rpb2 DNA-directed RNA polymerase II subunit RPB2 in Schizosaccharomyces pombe

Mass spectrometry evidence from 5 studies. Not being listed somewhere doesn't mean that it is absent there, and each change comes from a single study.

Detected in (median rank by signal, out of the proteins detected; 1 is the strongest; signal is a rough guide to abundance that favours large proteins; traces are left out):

- cultured cells; rank 720 of 2400 (3 studies, 660 to 760)

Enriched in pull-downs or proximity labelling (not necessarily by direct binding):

- GFP-CENP-A (Cnp1) pull-down vs untagged control, in anti-GFP pull-downs of MNase-solubilized chromatin from fission yeast cells: 5.8× (n=4)
- Hap2-GFP pull-down vs untagged control, in anti-GFP pull-downs from fission yeast cells: 47× (n=3)
- Ino80-3HA pull-down vs untagged control, in anti-HA pull-downs from fission yeast cells: 34× (n=3)
- Epe1-GFP pull-down vs untagged control, in anti-GFP pull-downs from Schizosaccharomyces pombe cells: 3.1× (n=3)